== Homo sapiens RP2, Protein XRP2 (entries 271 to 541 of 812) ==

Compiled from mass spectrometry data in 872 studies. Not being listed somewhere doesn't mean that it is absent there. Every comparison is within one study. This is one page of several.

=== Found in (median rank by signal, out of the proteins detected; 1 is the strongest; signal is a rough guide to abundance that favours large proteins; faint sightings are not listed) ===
Tig120 fibroblasts — #1900 of 3500 (1 study)
colon organoids — #2800 of 7500 (1 study)
hippocampal graft (Homo sapiens with Mus musculus) — #2900 of 7600 (1 study)
ML-2 cells — #2500 of 5800 (1 study)
MEG-01 cells — #2800 of 7300 (2 studies, 2100 to 3600)
MDA-MB-415 cells — #2100 of 4000 (1 study)
colorectal adenoma — #2600 of 6300 (2 studies, 2300 to 3000)
skull bone marrow — #2200 of 4300 (1 study)
MDA-MB-231 cells — #2400 of 5300 (24 studies, middle half 2100 to 2900)
HMEC-1 cells — #1900 of 3300 (1 study)
HEK293 cells — #2800 of 7000 (33 studies, middle half 2300 to 3200)
iPSC-derived cardioids — #2200 of 4600 (1 study)
prefrontal cortex — #3100 of 8500 (1 study)
AC16 cells — #2700 of 6500 (2 studies, 2200 to 3200)
LS1034 cells — #3000 of 7900 (1 study)
medulloblastoma tumor — #3100 of 8300 (1 study)
HFFF-TERT fibroblasts — #2800 of 6900 (2 studies, 2500 to 3100)
BJ fibroblasts — #1700 of 2500 (1 study)
low-grade serous ovarian cancer cells — #2000 of 3400 (1 study)
umbilical vein endothelial cells — #2600 of 5900 (3 studies, 2600 to 2900)
differentiated neural progenitor cells — #2600 of 5900 (1 study)
CD4+ CAR-T cells — #2400 of 5100 (1 study)
SK-OV-3 cells — #2400 of 4900 (2 studies, 1900 to 2800)
KM12C cells — #2800 of 6800 (1 study)
MUTZ-3 cells — #2200 of 4200 (1 study)
OV231 cells — #2900 of 7200 (1 study)
skin — #2200 of 4100 (4 studies, 1900 to 2700)
kidney tubular epithelial cells — #3300 of 9200 (1 study)
neural progenitor cells — #2900 of 7300 (3 studies, 990 to 3800)
liver — #2400 of 5000 (12 studies, middle half 2300 to 2900)
colorectal tumor — #2700 of 6100 (3 studies, 2100 to 2900)
NALM-6 cells — #3100 of 8100 (1 study)
Huh7 cells (Homo sapiens with SARS coronavirus) — #2700 of 6500 (1 study)
cerebellum — #2100 of 3800 (3 studies, 1500 to 2300)
HEK293T cells — #2800 of 6700 (20 studies, middle half 2600 to 3700)
SCaBER cells — #2500 of 5400 (1 study)
OVCAR-8 cells — #2700 of 6300 (2 studies, 2300 to 3100)
aortic smooth muscle cells — #2500 of 5300 (1 study)
JeKo-1 cells — #2500 of 5500 (1 study)
jejunal enterocytes — #2700 of 6200 (1 study)
SiHa cells (Homo sapiens with Human papillomavirus type 16) — #2200 of 3900 (1 study)
MM.1S cells — #2600 of 5900 (5 studies, 1700 to 3100)
gastric cancer cell lines — #3000 of 7500 (1 study)
medulla oblongata — #1900 of 2900 (1 study)
bronchial epithelial cells — #2300 of 4600 (2 studies, 1800 to 2900)
DLD-1 cells — #2800 of 6600 (5 studies, 2000 to 3800)
22Rv1 cells — #2800 of 6700 (3 studies, 2700 to 4800)
SK-MEL-147 cells — #3100 of 8000 (1 study)
CD34+ bone marrow cells — #2200 of 4100 (1 study)
hTERT RPE-1 cells — #3100 of 7800 (2 studies, 2300 to 3800)
brown adipocytes — #1900 of 3100 (1 study)
QH cells — #2100 of 3500 (1 study)
LX-2 cells — #3000 of 7300 (2 studies, 2800 to 3200)
exocrine pancreas — #2700 of 5800 (2 studies, 2100 to 3200)
lentoid bodies — #3300 of 8700 (1 study)
EOL-1 cells — #2700 of 5900 (1 study)
SH-SY5Y cells — #3000 of 7500 (12 studies, middle half 2400 to 3800)
NCI-H1568 cells — #3000 of 7200 (1 study)
ovarian tumor — #3000 of 7300 (3 studies, 2900 to 3400)
dermal lymphatic endothelial cells — #2400 of 4600 (1 study)
granulosa cells — #2700 of 5700 (1 study)
A549 cells (Homo sapiens with Severe acute respiratory syndrome coronavirus 2) — #2700 of 6000 (2 studies, 2700 to 2800)
Jurkat cells — #2900 of 6800 (11 studies, middle half 2300 to 3100)
PEO1 cells — #2800 of 6300 (1 study)
SW480 cells — #2900 of 6900 (7 studies, 2400 to 3900)
SNU-423 cells — #2900 of 6600 (1 study)
U2OS cells — #3100 of 7500 (8 studies, middle half 2700 to 3300)
SUM159PT cells — #2600 of 5600 (4 studies, 1600 to 3200)
iPSC-derived myoblasts — #2700 of 5700 (1 study)
AC16 cells (Homo sapiens with Severe acute respiratory syndrome coronavirus 2) — #2300 of 4400 (1 study)
Hs 766T cells — #1900 of 2700 (1 study)
lung microvascular endothelial cells — #2400 of 4600 (1 study)
MFM223 and MDA-MB-231 cells — #3000 of 6900 (1 study)
OE33 cells — #2400 of 4600 (2 studies, 1800 to 3100)
iPSC-derived cortical neurons — #2600 of 5500 (2 studies, 2300 to 3000)
bronchial epithelial cells (Homo sapiens with Severe acute respiratory syndrome coronavirus 2) — #2600 of 5400 (1 study)
embryonic stem cells — #3000 of 7200 (5 studies, 2700 to 3200)
hepatocyte spheroids — #2000 of 3100 (1 study)
Ramos cells — #2900 of 6600 (3 studies, 2700 to 3900)
HFFF2 cells (Homo sapiens with Human betaherpesvirus 5) — #3000 of 6800 (1 study)
brain microvascular endothelial cells — #2600 of 5100 (4 studies, 1800 to 2800)
retinal pigment epithelium — #3000 of 7100 (1 study)
glioblastoma stem cells — #2000 of 2900 (2 studies, 1600 to 2300)
melanoma — #3100 of 7300 (3 studies, 2100 to 4000)
white matter — #2200 of 3600 (3 studies, 1200 to 3100)
SK-MEL-28 cells — #3800 of 11000 (1 study)
HCC1937 cells — #2300 of 4100 (1 study)
Huh-7 Lunet cells — #1900 of 2700 (1 study)
pancreatic stellate cells — #2400 of 4200 (1 study)
ME-1 cells — #2800 of 5800 (1 study)
HL-60 cells — #2700 of 5500 (4 studies, 1200 to 2900)
neural stem cells — #3400 of 8400 (2 studies, 3200 to 3500)
sonicate fluid — #1900 of 2700 (1 study)
bone marrow plasma cells — #2800 of 5900 (1 study)
CD4+CCR6+ T cells — #2600 of 5000 (1 study)
HMC3 cells — #3300 of 8100 (2 studies, 1200 to 5500)
SIG-M5 cells — #2800 of 5800 (1 study)
high-grade glioma — #2500 of 4600 (1 study)
peripheral blood leukocytes — #2400 of 4100 (1 study)
meninges — #2100 of 3100 (1 study)
OCI-AML3 cells — #2600 of 5100 (2 studies, 2100 to 3100)
jejunal mucosa — #3000 of 6400 (1 study)
hepatocyte-like cells — #2100 of 3300 (1 study)
GSC456 glioblastoma stem cells — #3100 of 7000 (1 study)
ovarian clear cell carcinoma cells — #2900 of 6100 (1 study)
CD8+ T cell clones — #2000 of 2800 (1 study)
KGN cells — #2400 of 4100 (3 studies, 1900 to 2700)
RPMI-8226 cells — #2900 of 6200 (2 studies, 2900 to 3000)
dermal microvascular endothelial cells — #3100 of 6700 (2 studies, 2100 to 4000)
mobilized peripheral blood CD34+ cells — #3400 of 8300 (1 study)
induced neurons — #3300 of 7600 (3 studies, 2500 to 3900)
A549 cells — #3200 of 7200 (17 studies, middle half 2900 to 4100)
SK-BR-3 cells — #2800 of 5700 (2 studies, 2000 to 3700)
NCI-H292 cells — #2900 of 6000 (1 study)
exocrine pancreas parenchyma — #2900 of 5900 (1 study)
keratinocytes — #2500 of 4300 (3 studies, 2400 to 2600)
OVCAR-3 cells — #3500 of 8700 (2 studies, 3300 to 3700)
embryoid bodies — #3200 of 7200 (1 study)
A549 cells (Homo sapiens with Influenza A virus) — #3200 of 7100 (4 studies, 2900 to 3700)
AMO-1 cells — #2800 of 5300 (1 study)
LP-1 cells — #3400 of 8100 (1 study)
left ventricle — #3100 of 6700 (2 studies, 2500 to 3700)
BE(2)-C cells — #3300 of 7400 (1 study)
HEK293A cells — #2500 of 4400 (1 study)
SU.86.86 cells — #3400 of 7900 (1 study)
stem cell-derived islets — #2600 of 4700 (1 study)
bone marrow mesenchymal progenitor cells — #2300 of 3500 (1 study)
colon — #2600 of 4600 (4 studies, 1800 to 2900)
D283 Med cells — #3800 of 9600 (1 study)
HSMM-C3 cells — #2500 of 4100 (1 study)
bladder cancer cell lines — #2700 of 4900 (1 study)
ovarian carcinoma — #2600 of 4400 (1 study)
adrenal gland — #3200 of 6900 (2 studies, 2800 to 3600)
KMS-34 cells — #2600 of 4700 (1 study)
RKO cells — #3300 of 7100 (2 studies, 2800 to 3800)
MelJuSo cells — #3200 of 6700 (1 study)
myocardium — #3000 of 6000 (1 study)
PL-21 cells — #3000 of 5700 (1 study)
temporal cortex — #2800 of 5300 (1 study)
Capan-2 cells — #2700 of 4900 (1 study)
Ewing sarcoma xenograft tumors (Homo sapiens with Mus musculus) — #2900 of 5600 (1 study)
SCC-25 cells — #2200 of 3300 (1 study)
acute myeloid leukemia cells — #2600 of 4300 (1 study)
BJ-5ta cells — #3100 of 6400 (1 study)
1BR3-hTERT cells — #3400 of 7400 (1 study)
cerebral cortex — #2900 of 5600 (3 studies, 2300 to 3300)
pancreatic cancer cells — #3000 of 5900 (2 studies, 2800 to 3300)
LS174T cells — #3000 of 6000 (1 study)
Merkel cell carcinoma xenograft tumor (Homo sapiens with Mus musculus) — #4100 of 11000 (1 study)
choroid plexus organoids — #3100 of 6300 (1 study)
Burkitt lymphoma tumor — #2800 of 4900 (1 study)
OCI-AML2 cells — #2900 of 5200 (2 studies)
COR-L24 cells — #3700 of 8500 (1 study)
SNU-C5 cells (Homo sapiens with Escherichia coli) — #3800 of 9100 (1 study)
cultured cancer cells — #3600 of 8300 (1 study)
HPNE cells — #2800 of 4900 (1 study)
SK-MEL-2 cells — #3600 of 8000 (1 study)
HGEK-16 gingival keratinocytes (Homo sapiens with Aggregatibacter aphrophilus) — #2300 of 3300 (1 study)
sperm — #2800 of 5000 (3 studies, 2400 to 3000)
RS4;11 cells — #3100 of 5800 (1 study)
mesangial cells — #3300 of 6800 (1 study)
primary hepatocytes — #3000 of 5400 (2 studies, 2600 to 3300)
H1299 cells — #3500 of 7500 (2 studies, 2300 to 4700)
HT-1080 cells — #3700 of 8500 (2 studies, 3600 to 3900)
SNU-C5 cells — #3600 of 8000 (1 study)
medulloblastoma — #3500 of 7700 (2 studies, 3000 to 4100)
BLM cells — #3500 of 7700 (1 study)
HepG2 cells — #3500 of 7700 (13 studies, middle half 3200 to 4000)
meibomian gland carcinoma cells — #2500 of 3800 (1 study)
VCaP cells — #3200 of 6300 (2 studies, 3100 to 3300)
frontal cortex — #3000 of 5500 (2 studies, 1400 to 4600)
PNT1A cells — #3000 of 5300 (1 study)
HCT-15 cells — #3100 of 5900 (2 studies, 2700 to 3500)
iPSC-derived neurons — #3500 of 7500 (4 studies, 2500 to 3600)
U-87 MG cells — #3600 of 7900 (2 studies, 2600 to 4600)
MCF7 and T47D cells — #3500 of 7400 (1 study)
kidney — #2400 of 3600 (4 studies, 1500 to 3600)
OCI-AML5 cells — #3100 of 5900 (1 study)
DKFZ-BT66 cells — #3100 of 5700 (1 study)
colon mucosa — #2900 of 4900 (1 study)
LOUCY cells — #2500 of 3600 (1 study)
colorectal cancer organoids — #3300 of 6300 (2 studies, 3200 to 3400)
A2780 cells — #3500 of 7300 (3 studies, 3200 to 4000)
iPSC-derived endothelial cells — #3400 of 6700 (1 study)
epidermis of skin equivalent — #2500 of 3700 (1 study)
transplanted colon organoids — #2800 of 4700 (1 study)
MCF-7 cells — #3600 of 7600 (10 studies, middle half 3100 to 4200)
kidney tubules — #2900 of 5000 (1 study)
PSN1 cells — #3900 of 8900 (1 study)
bronchial epithelial cells (Homo sapiens with Severe acute respiratory syndrome-related coronavirus) — #3100 of 5400 (1 study)
PLB-985 cells — #3200 of 5900 (1 study)
diffuse intrinsic pontine glioma cells — #2700 of 4100 (1 study)
organotypic epidermis — #3500 of 6700 (1 study)
pancreatic duct-like organoids — #3000 of 5000 (2 studies, 2000 to 4000)
HFFF-TERT fibroblasts (Homo sapiens with human cytomegalovirus) — #3200 of 5800 (1 study)
NBL-S cells — #2600 of 3900 (1 study)
nasal epithelium ALI culture — #2800 of 4300 (1 study)
pancreatic islets — #3200 of 5800 (2 studies, 3100 to 3400)
enteroids — #3400 of 6300 (1 study)
T cells — #3100 of 5100 (3 studies, 1600 to 3400)
SET-2 cells — #3300 of 5900 (1 study)
head and neck squamous cell carcinoma tumor — #4100 of 9200 (1 study)
SKOV3-IP1 cells — #3400 of 6300 (1 study)
vertebra bone marrow — #3200 of 5400 (1 study)
midbrain organoids — #3400 of 6300 (1 study)
OV81.2 cells — #3700 of 7200 (1 study)
intestinal epithelial cell monolayers — #3200 of 5500 (1 study)
Ewing sarcoma cells — #3700 of 7300 (1 study)
MEL202 R625G-DEG cells — #3800 of 7900 (1 study)
iPSC-derived retinal pigment epithelium — #3800 of 7600 (1 study)
nasal epithelium ALI culture (Homo sapiens with Severe acute respiratory syndrome coronavirus 2) — #2900 of 4300 (1 study)
HaCaT cells — #3800 of 7500 (4 studies, 2400 to 4500)
pluripotent stem cell-derived neurons — #2800 of 4100 (1 study)
BT40 cells — #3000 of 4600 (1 study)
HCT116 cells — #3800 of 7400 (11 studies, middle half 3100 to 4300)
KG-1 cells — #3400 of 6000 (1 study)
UT-7 cells — #3400 of 5900 (1 study)
memory T cells — #3300 of 5500 (1 study)
Kasumi-1 cells — #3200 of 5200 (2 studies, 3100 to 3300)
A375 cells — #3600 of 6500 (8 studies, middle half 3100 to 3800)
germinal vesicle oocytes — #3400 of 6000 (1 study)
CaOV3 cells — #3100 of 5000 (1 study)
Caco-2 cells (Homo sapiens with Severe acute respiratory syndrome coronavirus 2) — #3200 of 5200 (3 studies, 1400 to 3600)
OECM-1 cells — #3600 of 6700 (1 study)
HFFF-TERT fibroblasts (Homo sapiens with Human betaherpesvirus 5) — #3700 of 7000 (2 studies, 2500 to 4900)
A549 cells (Homo sapiens with Human adenovirus C serotype 5) — #3300 of 5600 (1 study)
SK-N-SH cells (Homo sapiens with Severe acute respiratory syndrome coronavirus 2) — #3000 of 4600 (1 study)
QBI-293 cells — #3700 of 7000 (1 study)
hippocampus — #3100 of 4800 (1 study)
double-positive cells — #3400 of 5800 (1 study)
mammary xenograft tumor (Homo sapiens with Mus musculus) — #4100 of 8100 (1 study)
urinary bladder — #3100 of 4600 (1 study)
HPAF-II cells — #3200 of 4900 (1 study)
anterior lens capsule — #3400 of 5500 (1 study)
K562 cells — #4000 of 7700 (9 studies, middle half 3400 to 4400)
kidney cortex — #3600 of 6200 (1 study)
heart left ventricle — #3800 of 6800 (2 studies, 3400 to 4100)
NCI-H2030 cells — #4100 of 7900 (1 study)
tumor — #3600 of 6200 (1 study)
induced pluripotent stem cells — #4100 of 7800 (11 studies, middle half 3200 to 4400)
fibroblasts (Homo sapiens with Murine respirovirus) — #4000 of 7300 (1 study)
EGI-1 cells — #3600 of 5800 (1 study)
hESC-derived organoids — #4000 of 7200 (1 study)
cultured breast cell line — #3900 of 6900 (1 study)
Panc 10.05 cells — #3500 of 5500 (1 study)
KURAMOCHI cells — #3400 of 5100 (1 study)
jejunal enteroids — #3900 of 6700 (1 study)
GAMG cells — #4000 of 7000 (2 studies, 3600 to 4300)
A549 cells (Homo sapiens with Influenza B virus) — #3500 of 5300 (1 study)
naive T cells — #3600 of 5400 (1 study)
H4 cells — #3500 of 5100 (1 study)
TT cells — #4400 of 8100 (1 study)
DKFZ-BT40 cells — #3700 of 5600 (1 study)
interventricular septum — #3700 of 5400 (1 study)
iPSC-derived cardiac cells — #4100 of 6800 (1 study)
LPS141 cells — #4100 of 6600 (1 study)
TIG-3 cells — #4100 of 6700 (1 study)
articular chondrocytes — #4200 of 7200 (1 study)
HUVEC-CS cells — #3800 of 5900 (1 study)
A-498 cells — #4300 of 7400 (1 study)
DU145 cells — #4000 of 6200 (2 studies, 3900 to 4100)
tumor pericytes — #3900 of 5600 (1 study)
SW1990 cells — #4300 of 7000 (1 study)
NCI-H929 cells — #4800 of 8500 (1 study)
neurons — #3900 of 5800 (1 study)
luminal progenitor cells — #4000 of 5800 (1 study)
CD34+ hematopoietic stem/progenitor cells — #4300 of 7000 (1 study)
fibroblasts (Homo sapiens with human cytomegalovirus) — #4300 of 6600 (1 study)
MDA-MB-468 cells — #4300 of 6700 (3 studies, 1400 to 4600)
HaCaT cells (Homo sapiens with Human alphaherpesvirus 1) — #4000 of 5800 (1 study)
patient-derived tumoroids — #4400 of 6600 (1 study)